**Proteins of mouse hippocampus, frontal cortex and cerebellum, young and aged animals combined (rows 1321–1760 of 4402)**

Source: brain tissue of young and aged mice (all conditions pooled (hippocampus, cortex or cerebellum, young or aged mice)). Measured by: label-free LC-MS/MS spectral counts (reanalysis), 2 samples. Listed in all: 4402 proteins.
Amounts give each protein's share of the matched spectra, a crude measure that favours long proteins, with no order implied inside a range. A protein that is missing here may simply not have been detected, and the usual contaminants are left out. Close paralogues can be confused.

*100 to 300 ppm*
• Abcb7 [Q61102]
• Abce1 [P61222]
• Acadm [P45952]
• Acsl3 [Q9CZW4]
• Acss1 [Q99NB1]
• Acss2 [Q9QXG4]
• Actr1b [Q8R5C5]
• Actr3b [Q641P0]
• Acy1 [Q99JW2]
• Adgrb3 [Q80ZF8]
• Adk [P55264]
• Agap3 [Q8VHH5]
• Agfg1 [Q8K2K6]
• Agk [Q9ESW4]
• Ahi1 [Q8K3E5]
• Ak4 [Q9WUR9]
• Akr1e2 [Q9DCT1]
• Akt3 [Q9WUA6]
• Aldh1b1 [Q9CZS1]
• Aldh4a1 [Q8CHT0]
• Aldh9a1 [Q9JLJ2]
• Als2 [Q920R0]
• Alyref [O08583]
• Anxa11 [P97384]
• Anxa2 [P07356]
• Anxa3 [O35639]
• Ap3s1 [Q9DCR2]
• Apeh [Q8R146]
• Aplp2 [Q06335]
• Apoa1 [Q00623]
• Apoe [P08226]
• Apool [Q78IK4]
• Arfgef3 [Q3UGY8]
• Arhgap12 [Q8C0D4]
• Arhgap21 [Q6DFV3]
• Arhgap39 [P59281]
• Arhgef2 [Q60875]
• Arpc3 [Q9JM76]
• Arpc5 [Q9CPW4]
• Asl [Q91YI0]
• Atg2b [Q80XK6]
• Atp1b3 [P97370]
• Atp2c1 [Q80XR2]
• Atp5f1d [Q9D3D9]
• Atp5mg [Q9CPQ8]
• Atxn10 [P28658]
• Atxn2 [O70305]
• Atxn2l [Q7TQH0]
• Avl9 [Q80U56]
• Bcap31 [Q61335]
• Blmh [Q8R016]
• Bltp3b [A2RSJ4]
• Braf [P28028]
• Btf3l4 [Q9CQH7]
• C1qbp [O35658]
• C2cd2l [Q80X80]
• C3 [P01027]
• Ca4 [Q64444]
• Cacna1e [Q61290]
• Calcoco1 [Q8CGU1]
• Capns1 [O88456]
• Capza1 [P47753]
• Ccdc92 [Q8VDN4]
• Cd47 [Q61735]
• Cd81 [P35762]
• Cdc42 [P60766]
• Cdc5l [Q6A068]
• Cdk14 [O35495]
• Cdkl5 [Q3UTQ8]
• Cend1 [Q9JKC6]
• Cfl2 [P45591]
• Chchd6 [Q91VN4]
• Clpb [Q60649]
• Clybl [Q8R4N0]
• Cmas [Q99KK2]
• Cnn3 [Q9DAW9]
• Copg2 [Q9QXK3]
• Cops6 [O88545]
• Cotl1 [Q9CQI6]
• Cox5a [P12787]
• Cox6b1 [P56391]
• Cp [Q61147]
• Cpne1 [Q8C166]
• Cpt1a [P97742]
• Cpt2 [P52825]
• Crocc [Q8CJ40]
• Cryz [P47199]
• Csnk2a2 [O54833]
• Ctbp1 [O88712]
• Ctnnd1 [P30999]
• Cul4a [Q3TCH7]
• Cyb5r1 [Q9DB73]
• Cyrib [Q921M7]
• Dab2ip [Q3UHC7]
• Dag1 [Q62165]
• Dap3 [Q9ER88]
• Dclk2 [Q6PGN3]
• Dctn3 [Q9Z0Y1]
• Dctn4 [Q8CBY8]
• Ddhd2 [Q80Y98]
• Decr1 [Q9CQ62]
• Dgkz [Q80UP3]
• Dhrs4 [Q99LB2]
• Diaph1 [O08808]
• Dmtn [Q9WV69]
• Dnaja1 [P63037]
• Dnaja3 [Q99M87]
• Dnaja4 [Q9JMC3]
• Dnajb4 [Q9D832]
• Dnajc11 [Q5U458]
• Dnajc3 [Q91YW3]
• Dtd1 [Q9DD18]
• Dtna [Q9D2N4]
• Ech1 [O35459]
• Efhd2 [Q9D8Y0]
• Efl1 [Q8C0D5]
• Efr3a [Q8BG67]
• Efr3b [Q6ZQ18]
• Eif2s1 [Q6ZWX6]
• Eif2s3x [Q9Z0N1]
• Eif3i [Q9QZD9]
• Eif3m [Q99JX4]
• Eif4b [Q8BGD9]
• Eif4e [P63073]
• Eif5 [P59325]
• Elavl2 [Q60899]
• Elob [P62869]
• Eloc [P83940]
• Elp4 [Q9ER73]
• Enpp6 [Q8BGN3]
• Epha4 [Q03137]
• Ephx2 [P34914]
• Epn1 [Q80VP1]
• Epn2 [Q8CHU3]
• Esd [Q9R0P3]
• Exoc3 [Q6KAR6]
• Exoc6b [A6H5Z3]
• Fabp3 [P11404]
• Fabp7 [P51880]
• Fah [P35505]
• Fam114a2 [Q8VE88]
• Fam210a [Q8BGY7]
• Farp1 [F8VPU2]
• Fat2 [Q5F226]
• Fdps [Q920E5]
• Fech [P22315]
• Fis1 [Q9CQ92]
• Fkbp1a [P26883]
• Fmnl1 [Q9JL26]
• Fnta [Q61239]
• Fsd1l [Q8BYN5]
• Ganab [Q8BHN3]
• Gas7 [Q60780]
• Gcc2 [Q8CHG3]
• Gdap1 [O88741]
• Get3 [O54984]
• Gga1 [Q8R0H9]
• Gldc [Q91W43]
• Gltp [Q9JL62]
• Gmpr [Q9DCZ1]
• Gnb2 [P62880]
• Gpx4 [O70325]
• Grhpr [Q91Z53]
• Grid2 [Q61625]
• Grid2ip [Q0QWG9]
• Gstm5 [P48774]
• Gstz1 [Q9WVL0]
• Gucy1a2 [F8VQK3]
• H1-4 [P43274]
• H1-5 [P43276]
• Hacd3 [Q8K2C9]
• Hadh [Q61425]
• Hdac2 [P70288]
• Heatr5b [Q8C547]
• Hmgcl [P38060]
• Hmgcs1 [Q8JZK9]
• Hnmt [Q91VF2]
• Hnrnpa0 [Q9CX86]
• Hnrnph2 [P70333]
• Hpcal4 [Q8BGZ1]
• Hsd11b1 [P50172]
• Hsd17b12 [O70503]
• Hycc2 [Q8C729]
• Idi1 [P58044]
• Inpp1 [P49442]
• Iqsec2 [Q5DU25]
• Itgav [P43406]
• Itsn2 [Q9Z0R6]
• Jup [Q02257]
• Khdrbs1 [Q60749]
• Khsrp [Q3U0V1]
• Kiaa0513 [Q8R0A7]
• Kit [P05532]
• Kras [P32883]
• Lama2 [Q60675]
• Lcp1 [Q61233]
• Llgl1 [Q80Y17]
• Lman1 [Q9D0F3]
• Lrrc57 [Q9D1G5]
• Lrrc8a [Q80WG5]
• Lypla2 [Q9WTL7]
• Lzic [Q8K3C3]
• Magi1 [Q6RHR9]
• Magoh [P61327]
• Map1lc3a [Q91VR7]
• Map2k4 [P47809]
• Map2k6 [P70236]
• Map7d1 [A2AJI0]
• Mapk3 [Q63844]
• Mars1 [Q68FL6]
• Mast1 [Q9R1L5]
• Mccc2 [Q3ULD5]
• Mcu [Q3UMR5]
• Mesd [Q9ERE7]
• Metap2 [O08663]
• Mfn2 [Q80U63]
• Mobp [Q9D2P8]
• Mog [Q61885]
• Mpi [Q924M7]
• Mpp1 [P70290]
• Mpst [Q99J99]
• Mrrf [Q9D6S7]
• Mtarc2 [Q922Q1]
• Mtnd5 [P03921]
• Naca [Q60817]
• Nap1l4 [Q78ZA7]
• Nav1 [Q8CH77]
• Ncs1 [Q8BNY6]
• Ndufa2 [Q9CQ75]
• Ndufa7 [Q9Z1P6]
• Ndufab1 [Q9CR21]
• Ndufs4 [Q9CXZ1]
• Ndufs5 [Q99LY9]
• Nebl [Q9DC07]
• Nfs1 [Q9Z1J3]
• Nid1 [P10493]
• Nit2 [Q9JHW2]
• Nln [Q91YP2]
• Nme1 [P15532]
• Nmral1 [Q8K2T1]
• Nmt2 [O70311]
• Nop58 [Q6DFW4]
• Nova2 [A0A1W2P872]
• Nploc4 [P60670]
• Npm1 [Q61937]
• Nptx1 [Q62443]
• Nrdc [Q8BHG1]
• Nt5c3b [Q3UFY7]
• Nudcd3 [Q8R1N4]
• Nudt5 [Q9JKX6]
• Nup155 [Q99P88]
• Nup210 [Q9QY81]
• Nup93 [Q8BJ71]
• Ociad1 [Q9CRD0]
• Osbpl8 [B9EJ86]
• Oxsr1 [Q6P9R2]
• Pccb [Q99MN9]
• Pcyox1 [Q9CQF9]
• Pdcd6 [P12815]
• Pde1a [Q61481]
• Pdlim5 [Q8CI51]
• Pdpk1 [Q9Z2A0]
• Pfas [Q5SUR0]
• Pfn2 [Q9JJV2]
• Pgp [Q8CHP8]
• Phyhip [Q8K0S0]
• Pik3c3 [Q6PF93]
• Pip4k2a [O70172]
• Pip4k2c [Q91XU3]
• Pitpnb [P53811]
• Plcg1 [Q62077]
• Plcl1 [Q3USB7]
• Plppr4 [Q7TME0]
• Pls1 [Q3V0K9]
• Plxnb1 [Q8CJH3]
• Plxnb2 [B2RXS4]
• Pnp [P23492]
• Pnpla8 [Q8K1N1]
• Poldip3 [Q8BG81]
• Ppfia4 [B8QI36]
• Ppm1g [Q61074]
• Ppm1h [Q3UYC0]
• Ppp1r21 [Q3TDD9]
• Ppp2r2a [Q6P1F6]
• Ppp6r2 [Q8R3Q2]
• Ppp6r3 [Q922D4]
• Ppt1 [O88531]
• Prkaa1 [Q5EG47]
• Prkca [P20444]
• Prmt5 [Q8CIG8]
• Prodh [Q9WU79]
• Prpf40a [Q9R1C7]
• Prph [P15331]
• Prps1 [Q9D7G0]
• Prrc2a [Q7TSC1]
• Prrt2 [E9PUL5]
• Prxl2a [Q9CYH2]
• Psma2 [P49722]
• Psma4 [Q9R1P0]
• Psma7 [Q9Z2U0]
• Psmb1 [O09061]
• Ptges3 [Q9R0Q7]
• Ptma [P26350]
• Ptpn23 [Q6PB44]
• Ptprj [Q64455]
• Qars1 [Q8BML9]
• Rab11fip2 [G3XA57]
• Rab14 [Q91V41]
• Rab18 [P35293]
• Rab21 [P35282]
• Rab23 [P35288]
• Rab3gap1 [Q80UJ7]
• Ralgapb [Q8BQZ4]
• Ranbp6 [Q8BIV3]
• Rap1b [Q99JI6]
• Rasa1 [E9PYG6]
• Rasal1 [Q9Z268]
• Rbm39 [Q8VH51]
• Rbmxl1 [Q91VM5]
• Rhob [P62746]
• Rnh1 [Q91VI7]
• Rnps1 [Q99M28]
• Rp2 [Q9EPK2]
• Rpl11 [Q9CXW4]
• Rpl14 [Q9CR57]
• Rpl17 [Q9CPR4]
• Rpl19 [P84099]
• Rpl21 [O09167]
• Rpl23 [P62830]
• Rpl27a [P14115]
• Rpn2 [Q9DBG6]
• Rps13 [P62301]
• Rps14 [P62264]
• Rps15 [P62843]
• Rps17 [P63276]
• Rps18 [P62270]
• Rps20 [P60867]
• Rps24 [P62849]
• Rps7 [P62082]
• Rpsa [P14206]
• Rras2 [P62071]
• RtcA [Q9D7H3]
• RTRAF [Q9CQE8]
• Ruvbl2 [Q9WTM5]
• Sacm1l [Q9EP69]
• Sarnp [Q9D1J3]
• Sccpdh [Q8R127]
• Sdhb [Q9CQA3]
• Sec14l2 [Q99J08]
• Sec23a [Q01405]
• Sec63 [Q8VHE0]
• Selenbp1 [P17563]
• Serbp1 [Q9CY58]
• Serpinh1 [P19324]
• Setd7 [Q8VHL1]
• Sf1 [Q64213]
• Sf3a3 [Q9D554]
• Sfpq [Q8VIJ6]
• Sfxn1 [Q99JR1]
• Sfxn3 [Q91V61]
• Sfxn5 [Q925N0]
• Sgsm1 [Q8BPQ7]
• Sgta [Q8BJU0]
• Sh3gl1 [Q62419]
• Sipa1l3 [G3X9J0]
• Slc17a6 [Q8BLE7]
• Slc17a7 [Q3TXX4]
• Slc25a23 [Q6GQS1]
• Slc25a25 [A2ASZ8]
• Slc25a51 [Q5HZI9]
• Slc2a1 [P17809]
• Slc32a1 [O35633]
• Slc6a17 [Q8BJI1]
• Slmap [Q3URD3]
• Snph [Q80U23]
• Snrk [Q8VDU5]
• Snw1 [Q9CSN1]
• Snx30 [Q8CE50]
• Son [Q9QX47]
• Sorl1 [O88307]
• Spr [Q64105]
• Sqor [Q9R112]
• Srp68 [Q8BMA6]
• Srp72 [F8VQC1]
• Srpk2 [O54781]
• Srrm2 [Q8BTI8]
• Srsf1 [Q6PDM2]
• Strip1 [Q8C079]
• Stub1 [Q9WUD1]
• Stx12 [Q9ER00]
• Stx1a [O35526]
• Sub1 [P11031]
• Sugp2 [Q8CH09]
• Supt16h [Q920B9]
• Supv3l1 [Q80YD1]
• Syap1 [Q9D5V6]
• Syncrip [Q7TMK9]
• Synrg [Q5SV85]
• Tars3 [Q8BLY2]
• Tbc1d9b [Q5SVR0]
• Tceal3 [Q8R0A5]
• Tfg [Q9Z1A1]
• Tfrc [Q62351]
• Tgm2 [P21981]
• Them4 [Q3UUI3]
• Thnsl1 [Q8BH55]
• Thumpd1 [Q99J36]
• Thyn1 [Q91YJ3]
• Tiprl [Q8BH58]
• Tkfc [Q8VC30]
• Tmed9 [Q99KF1]
• Tnks1bp1 [P58871]
• Tnpo3 [Q6P2B1]
• Tns1 [E9Q0S6]
• Tp53bp1 [P70399]
• Tppp3 [Q9CRB6]
• Tprg1l [Q9DBS2]
• Trappc9 [Q3U0M1]
• Trim3 [Q9R1R2]
• Tsnax [Q9QZE7]
• Tuba8 [Q9JJZ2]
• Txndc5 [Q91W90]
• Ubap2l [Q80X50]
• Ubfd1 [Q78JW9]
• Ubqln2 [Q9QZM0]
• Uchl3 [Q9JKB1]
• Usp47 [Q8BY87]
• Vamp2 [P63044]
• Vapb [Q9QY76]
• Vat1 [Q62465]
• Vps29 [Q9QZ88]
• Vps35l [Q8BWQ6]
• Vps45 [P97390]
• Vps51 [Q3UVL4]
• Vta1 [Q9CR26]
• Wasf1 [Q8R5H6]
• Wasl [Q91YD9]
• Ykt6 [Q9CQW1]
• Ythdf1 [P59326]
• Znf638 [Q61464]